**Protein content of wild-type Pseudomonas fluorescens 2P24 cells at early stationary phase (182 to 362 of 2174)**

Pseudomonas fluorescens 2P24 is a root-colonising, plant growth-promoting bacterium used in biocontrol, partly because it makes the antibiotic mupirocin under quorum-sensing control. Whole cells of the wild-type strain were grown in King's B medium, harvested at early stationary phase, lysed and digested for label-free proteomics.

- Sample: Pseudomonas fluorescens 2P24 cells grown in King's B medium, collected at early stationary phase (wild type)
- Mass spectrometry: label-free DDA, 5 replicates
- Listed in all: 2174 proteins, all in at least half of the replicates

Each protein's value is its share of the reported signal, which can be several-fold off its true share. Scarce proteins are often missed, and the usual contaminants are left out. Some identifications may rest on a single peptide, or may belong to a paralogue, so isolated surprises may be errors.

182. 2735117551 – Genome1_03804 nuoC NADH dehydrogenase subunit C /NADH dehydrogenase subunit D; 1000 ppm
183. 2735118248 – Genome1_04501 astB succinylarginine dihydrolase; 1000 ppm
184. 2735119123 – Genome1_05376 RNA polymerase Rpb1 domain 5; 1000 ppm
185. 2735115718 – Genome1_01971 tal transaldolase; 1000 ppm
186. 2735119311 – Genome1_05564 fda fructose-bisphosphate aldolase; 1000 ppm
187. 2735117607 – Genome1_03860 pheS phenylalanyl-tRNA synthetase alpha subunit; 1000 ppm
188. 2735118013 – Genome1_04266 fabB 3-oxoacyl-[acyl-carrier-protein] synthase I; 990 ppm
189. 2735117543 – Genome1_03796 purB Adenylosuccinate lyase; 990 ppm
190. 2735115173 – Genome1_01426 alcohol dehydrogenase; 980 ppm
191. 2735113758 – Genome1_00010 glyS glycyl-tRNA synthetase beta chain; 970 ppm
192. 2735115087 – Genome1_01340 eda 2-keto-3-deoxy-phosphogluconate aldolase; 960 ppm
193. 2735114159 – Genome1_00411 Rhodanese-related sulfurtransferase; 960 ppm
194. 2735114812 – Genome1_01065 guaA GMP synthase (glutamine-hydrolyzing); 960 ppm
195. 2735119718 – Genome1_05971 atpG ATP synthase F1 subcomplex gamma subunit; 950 ppm
196. 2735114383 – Genome1_00635 purA Adenylosuccinate synthetase; 940 ppm
197. 2735114633 – Genome1_00886 hflB membrane protease FtsH catalytic subunit; 940 ppm
198. 2735115801 – Genome1_02054 hypothetical protein; 940 ppm
199. 2735118700 – Genome1_04953 uncharacterized lipoprotein; 930 ppm
200. 2735114381 – Genome1_00633 hflC protease FtsH subunit HflC; 930 ppm
201. 2735114799 – Genome1_01052 hisS histidyl-tRNA synthetase; 910 ppm
202. 2735118844 – Genome1_05097 ileS Isoleucyl-tRNA synthetase; 900 ppm
203. 2735117142 – Genome1_03395 carboxynorspermidine dehydrogenase; 900 ppm
204. 2735114389 – Genome1_00641 rpsF SSU ribosomal protein S6P; 890 ppm
205. 2735117904 – Genome1_04157 etfB-2 electron transfer flavoprotein beta subunit; 890 ppm
206. 2735119627 – Genome1_05880 YMGG-like Gly-zipper; 890 ppm
207. 2735118250 – Genome1_04503 astA arginine succinyltransferase; 880 ppm
208. 2735115848 – Genome1_02101 Acyl-CoA dehydrogenase C-terminal domain; 880 ppm
209. 2735114978 – Genome1_01231 recA RecA protein; 870 ppm
210. 2735115703 – Genome1_01956 sthA NAD(P) transhydrogenase; 870 ppm
211. 2735114675 – Genome1_00928 dipeptide transport system substrate-binding protein; 860 ppm
212. 2735115818 – Genome1_02071 lon-2 ATP-dependent proteinase. Serine peptidase. MEROPS family S16; 860 ppm
213. 2735114907 – Genome1_01160 ribosome recycling factor; 860 ppm
214. 2735114370 – Genome1_00622 orn oligoribonuclease; 850 ppm
215. 2735119093 – Genome1_05346 secY protein translocase subunit secY/sec61 alpha; 850 ppm
216. 2735114234 – Genome1_00486 LSU ribosomal protein L31P; 840 ppm
217. 2735115630 – Genome1_01883 hypothetical protein; 840 ppm
218. 2735114920 – Genome1_01173 accA acetyl-CoA carboxylase carboxyltransferase subunit alpha; 840 ppm
219. 2735114779 – Genome1_01032 yajC protein translocase subunit yajC; 840 ppm
220. 2735114623 – Genome1_00876 grpE molecular chaperone GrpE; 840 ppm
221. 2735116168 – Genome1_02421 hppD 4-hydroxyphenylpyruvate dioxygenase; 840 ppm
222. 2735115453 – Genome1_01706 hisC2 histidinol-phosphate aminotransferase; 830 ppm
223. 2735115014 – Genome1_01267 hisJ amino acid ABC transporter substrate-binding protein PAAT family; 830 ppm
224. 2735114245 – Genome1_00497 gltB glutamate synthase (NADPH) large subunit; 820 ppm
225. 2735118972 – Genome1_05225 dacA penicillin-binding protein 6. Serine peptidase. MEROPS family S11; 820 ppm
226. 2735114380 – Genome1_00632 hflK protease FtsH subunit HflK; 810 ppm
227. 2735117631 – Genome1_03884 glnS glutaminyl-tRNA synthetase; 800 ppm
228. 2735115266 – Genome1_01519 Predicted arabinose efflux permease MFS family; 800 ppm
229. 2735115845 – Genome1_02098 3-methylcrotonoyl-CoA carboxylase alpha subunit; 800 ppm
230. 2735118085 – Genome1_04338 minD septum site-determining protein MinD; 800 ppm
231. 2735118258 – Genome1_04511 acsA1 acetyl-coenzyme A synthetase; 790 ppm
232. 2735118243 – Genome1_04496 alaS alanyl-tRNA synthetase; 780 ppm
233. 2735118430 – Genome1_04683 fumB fumarase class I homodimeric; 780 ppm
234. 2735118345 – Genome1_04598 glycerol kinase; 770 ppm
235. 2735119316 – Genome1_05569 tktA transketolase; 770 ppm
236. 2735116157 – Genome1_02410 galU UDP-glucose pyrophosphorylase; 770 ppm
237. 2735117610 – Genome1_03863 infC bacterial translation initiation factor 3 (bIF-3); 770 ppm
238. 2735119722 – Genome1_05975 atpE ATP synthase F0 subcomplex C subunit; 770 ppm
239. 2735119486 – Genome1_05739 outer membrane porin OprD family; 770 ppm
240. 2735119132 – Genome1_05385 secE protein translocase subunit secE/sec61 gamma; 770 ppm
241. 2735114412 – Genome1_00664 livJ2 amino acid/amide ABC transporter substrate-binding protein HAAT family; 760 ppm
242. 2735116492 – Genome1_02745 Peptidase family M20/M25/M40; 760 ppm
243. 2735115001 – Genome1_01254 proS prolyl-tRNA synthetase; 750 ppm
244. 2735115454 – Genome1_01707 aroA 3-phosphoshikimate 1-carboxyvinyltransferase /prephenate dehydrogenase; 750 ppm
245. 2735119180 – Genome1_05433 surA periplasmic chaperone for outer membrane proteins SurA; 750 ppm
246. 2735114082 – Genome1_00334 uncharacterized protein; 740 ppm
247. 2735113975 – Genome1_00227 gabT-2 5-aminovalerate transaminase; 740 ppm
248. 2735118125 – Genome1_04378 rdgC recombination associated protein RdgC; 740 ppm
249. 2735116476 – Genome1_02729 respiratory nitrate reductase alpha subunit; 740 ppm
250. 2735114736 – Genome1_00989 murA UDP-N-acetylglucosamine 1-carboxyvinyltransferase; 740 ppm
251. 2735114387 – Genome1_00639 rnr RNAse R; 740 ppm
252. 2735115911 – Genome1_02164 DNA-binding transcriptional regulator MocR family contains an aminotransferase domain; 730 ppm
253. 2735114199 – Genome1_00451 imidazolonepropionase; 730 ppm
254. 2735118610 – Genome1_04863 petB ubiquinol-cytochrome c reductase cytochrome b subunit; 730 ppm
255. 2735114382 – Genome1_00634 hisZ ATP phosphoribosyltransferase regulatory subunit; 720 ppm
256. 2735115120 – Genome1_01373 sodB superoxide dismutase Fe-Mn family; 720 ppm
257. 2735114205 – Genome1_00457 glucans biosynthesis protein; 720 ppm
258. 2735115229 – Genome1_01482 purC phosphoribosylaminoimidazole-succinocarboxamide synthase; 720 ppm
259. 2735118851 – Genome1_05104 rpmA LSU ribosomal protein L27P; 720 ppm
260. 2735114922 – Genome1_01175 pyrG CTP synthase; 710 ppm
261. 2735114326 – Genome1_00578 carbamoyltransferase; 710 ppm
262. 2735117724 – Genome1_03977 asd aspartate semialdehyde dehydrogenase; 710 ppm
263. 2735114741 – Genome1_00994 Peptidase family M48; 700 ppm
264. 2735117547 – Genome1_03800 aceA isocitrate lyase; 700 ppm
265. 2735113750 – Genome1_00002 dnaN DNA polymerase III beta subunit; 700 ppm
266. 2735115912 – Genome1_02165 cytochrome c oxidase accessory protein FixG; 700 ppm
267. 2735119594 – Genome1_05847 rpmG LSU ribosomal protein L33P; 690 ppm
268. 2735119031 – Genome1_05284 hypothetical protein; 690 ppm
269. 2735117525 – Genome1_03778 serS seryl-tRNA synthetase; 690 ppm
270. 2735118925 – Genome1_05178 UDP-GlcNAc3NAcA epimerase; 690 ppm
271. 2735115974 – Genome1_02227 cysI sulfite reductase (NADPH) hemoprotein beta-component; 690 ppm
272. 2735119131 – Genome1_05384 nusG transcription antitermination protein nusG; 680 ppm
273. 2735117534 – Genome1_03787 clpA ATP-dependent Clp protease ATP-binding subunit ClpA; 680 ppm
274. 2735118329 – Genome1_04582 argG argininosuccinate synthase; 680 ppm
275. 2735115059 – Genome1_01312 arcC carbamate kinase; 680 ppm
276. 2735114801 – Genome1_01054 yfgL Beta-barrel assembly machine subunit BamB; 680 ppm
277. 2735118586 – Genome1_04839 ftsZ cell division protein FtsZ; 670 ppm
278. 2735114158 – Genome1_00410 gpmI phosphoglycerate mutase; 670 ppm
279. 2735118452 – Genome1_04705 Response regulator c-di-GMP phosphodiesterase RpfG family contains REC and HD-GYP domains; 670 ppm
280. 2735116335 – Genome1_02588 pepN aminopeptidase N; 670 ppm
281. 2735114780 – Genome1_01033 secD preprotein translocase subunit SecD; 660 ppm
282. 2735118261 – Genome1_04514 nrdB ribonucleoside-diphosphate reductase beta chain; 660 ppm
283. 2735117632 – Genome1_03885 ppiB peptidyl-prolyl cis-trans isomerase B (cyclophilin B); 650 ppm
284. 2735114177 – Genome1_00429 fbp D-fructose 1 6-bisphosphatase; 650 ppm
285. 2735118847 – Genome1_05100 rpsT SSU ribosomal protein S20P; 650 ppm
286. 2735119214 – Genome1_05467 PA0506 hypothetical protein; 650 ppm
287. 2735113768 – Genome1_00020 Uncharacterized conserved protein YecT DUF1311 family; 650 ppm
288. 2735115816 – Genome1_02069 clpP ATP-dependent Clp protease proteolytic subunit ClpP; 640 ppm
289. 2735119595 – Genome1_05848 rpmB LSU ribosomal protein L28P; 640 ppm
290. 2735118655 – Genome1_04908 fumarylacetoacetate hydrolase; 640 ppm
291. 2735114627 – Genome1_00880 carA carbamoyl-phosphate synthase small subunit; 630 ppm
292. 2735115686 – Genome1_01939 fadB short chain enoyl-CoA hydratase /3-hydroxyacyl-CoA dehydrogenase; 630 ppm
293. 2735117550 – Genome1_03803 nuoB NADH dehydrogenase subunit B; 630 ppm
294. 2735114988 – Genome1_01241 fprA ferredoxin--NADP+ reductase; 620 ppm
295. 2735117713 – Genome1_03966 metZ O-succinylhomoserine sulfhydrylase; 620 ppm
296. 2735116927 – Genome1_03180 malate dehydrogenase (quinone); 620 ppm
297. 2735114008 – Genome1_00260 outer membrane protein adhesin transport system; 620 ppm
298. 2735113752 – Genome1_00004 gyrB DNA gyrase subunit B; 620 ppm
299. 2735114787 – Genome1_01040 iscS cysteine desulfurase IscS; 610 ppm
300. 2735114452 – Genome1_00704 Uncharacterized iron-regulated membrane protein; 610 ppm
301. 2735119591 – Genome1_05844 aldH gamma-glutamyl-gamma-aminobutyraldehyde dehydrogenase; 610 ppm
302. 2735114697 – Genome1_00950 gatB aspartyl/glutamyl-tRNA(Asn/Gln) amidotransferase subunit B; 610 ppm
303. 2735119336 – Genome1_05589 rhlE1 ATP-dependent RNA helicase RhlE; 610 ppm
304. 2735114206 – Genome1_00458 opgH membrane glycosyltransferase; 610 ppm
305. 2735115126 – Genome1_01379 rapA ATP-dependent helicase HepA; 610 ppm
306. 2735113893 – Genome1_00145 prlC oligopeptidase A Metallo peptidase. MEROPS family M03A; 610 ppm
307. 2735119370 – Genome1_05623 pyrB aspartate carbamoyltransferase; 600 ppm
308. 2735117718 – Genome1_03971 accD acetyl-CoA carboxylase carboxyltransferase subunit alpha; 600 ppm
309. 2735117553 – Genome1_03806 nuoF NADH dehydrogenase subunit F; 600 ppm
310. 2735118406 – Genome1_04659 secA protein translocase subunit secA; 600 ppm
311. 2735115085 – Genome1_01338 zwf glucose-6-phosphate 1-dehydrogenase; 600 ppm
312. 2735118525 – Genome1_04778 DNA-binding protein HU-beta; 600 ppm
313. 2735115689 – Genome1_01942 topA DNA topoisomerase I; 590 ppm
314. 2735114219 – Genome1_00471 ubiE demethylmenaquinone methyltransferase /2-octaprenyl-6-methoxy-1 4-benzoquinone methylase; 580 ppm
315. 2735115715 – Genome1_01968 phospholipid-binding lipoprotein MlaA; 580 ppm
316. 2735114912 – Genome1_01165 yaeT Beta-barrel assembly machine subunit BamA; 580 ppm
317. 2735118800 – Genome1_05053 pgi glucose-6-phosphate isomerase; 580 ppm
318. 2735114231 – Genome1_00483 argS arginyl-tRNA synthetase; 570 ppm
319. 2735119634 – Genome1_05887 type VI secretion system protein ImpL; 570 ppm
320. 2735114472 – Genome1_00724 purD phosphoribosylamine--glycine ligase; 560 ppm
321. 2735115683 – Genome1_01936 uup ATP-binding cassette subfamily F uup; 550 ppm
322. 2735116475 – Genome1_02728 respiratory nitrate reductase alpha subunit; 550 ppm
323. 2735118349 – Genome1_04602 gltI L-glutamate-binding protein /L-aspartate-binding protein; 550 ppm
324. 2735119000 – Genome1_05253 ppa inorganic pyrophosphatase; 550 ppm
325. 2735117623 – Genome1_03876 rbsB monosaccharide ABC transporter substrate-binding protein CUT2 family; 550 ppm
326. 2735114678 – Genome1_00931 dppA3 dipeptide transport system substrate-binding protein; 550 ppm
327. 2735118257 – Genome1_04510 aotJ L-arginine-binding protein /L-ornithine-binding protein; 540 ppm
328. 2735118614 – Genome1_04867 tas Predicted oxidoreductase; 530 ppm
329. 2735119639 – Genome1_05892 type VI secretion system protein ImpA; 530 ppm
330. 2735114488 – Genome1_00740 speA arginine decarboxylase; 530 ppm
331. 2735119083 – Genome1_05336 ssb single-strand binding protein; 530 ppm
332. 2735117052 – Genome1_03305 heat shock protein Hsp20; 530 ppm
333. 2735114228 – Genome1_00480 hslU ATP-dependent HslUV protease ATP-binding subunit HslU; 530 ppm
334. 2735118923 – Genome1_05176 lipopolysaccharide transport system ATP-binding protein; 530 ppm
335. 2735118118 – Genome1_04371 fklB FKBP-type peptidyl-prolyl cis-trans isomerase FklB; 530 ppm
336. 2735115923 – Genome1_02176 acetyl-CoA acetyltransferase; 520 ppm
337. 2735118492 – Genome1_04745 quinoprotein glucose dehydrogenase; 520 ppm
338. 2735114346 – Genome1_00598 thiC hydroxymethylpyrimidine synthase; 510 ppm
339. 2735118405 – Genome1_04658 argJ glutamate N-acetyltransferase; 510 ppm
340. 2735116196 – Genome1_02449 branched-chain alpha-keto acid dehydrogenase E2 component; 510 ppm
341. 2735117630 – Genome1_03883 cysS cysteinyl-tRNA synthetase; 510 ppm
342. 2735118088 – Genome1_04341 apeB aspartyl aminopeptidase; 510 ppm
343. 2735119331 – Genome1_05584 ahcY adenosylhomocysteinase; 510 ppm
344. 2735115297 – Genome1_01550 Superfamily II DNA and RNA helicase; 510 ppm
345. 2735115819 – Genome1_02072 peptidyl-prolyl cis-trans isomerase D; 510 ppm
346. 2735115847 – Genome1_02100 liuB 3-methylcrotonyl-CoA carboxylase beta subunit; 500 ppm
347. 2735116786 – Genome1_03039 acetyl-CoA C-acetyltransferase; 500 ppm
348. 2735115226 – Genome1_01479 dihydrodipicolinate synthase; 500 ppm
349. 2735118344 – Genome1_04597 glycerol kinase; 500 ppm
350. 2735118680 – Genome1_04933 trxB thioredoxin reductase (NADPH); 500 ppm
351. 2735115570 – Genome1_01823 Pimeloyl-ACP methyl ester carboxylesterase; 490 ppm
352. 2735119567 – Genome1_05820 glnK nitrogen regulatory protein P-II family; 490 ppm
353. 2735117164 – Genome1_03417 Outer membrane receptor proteins mostly Fe transport; 480 ppm
354. 2735114923 – Genome1_01176 kdsA 2-dehydro-3-deoxyphosphooctonate aldolase (KDO 8-P synthase); 480 ppm
355. 2735118856 – Genome1_05109 fklB FKBP-type peptidyl-prolyl cis-trans isomerase FklB; 470 ppm
356. 2735114839 – Genome1_01092 thrC L-threonine synthase; 470 ppm
357. 2735118930 – Genome1_05183 rhlE2 Superfamily II DNA and RNA helicase; 470 ppm
358. 2735118963 – Genome1_05216 LPS-assembly lipoprotein; 470 ppm
359. 2735114070 – Genome1_00322 D-cysteine desulfhydrase; 470 ppm
360. 2735114798 – Genome1_01051 ispG 4-hydroxy-3-methylbut-2-en-1-yl diphosphate synthase; 470 ppm
361. 2735115267 – Genome1_01520 UPF0271 protein; 470 ppm
362. 2735114935 – Genome1_01188 rpoS RNA polymerase sigma 38 subunit RpoS; 460 ppm